CELE_F53H1.1 RNA helicase, Caenorhabditis elegans

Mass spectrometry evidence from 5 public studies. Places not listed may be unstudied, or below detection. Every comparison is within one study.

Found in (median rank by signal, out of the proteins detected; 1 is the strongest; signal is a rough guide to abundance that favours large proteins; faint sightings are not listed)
  whole organism; rank 2300 of 4100 (2 studies, 1900 to 2600)
  young adult; rank 2600 of 5200 (2 studies, 2600 to 2700)

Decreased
  day 5 vs day 1 of adulthood, wild type [whole adult C. elegans worms]: 2.8x (n=4)
  daf-2(e1370) vs wild type, both at day 15 of adulthood [whole adult C. elegans worms]: 5.2x (n=4)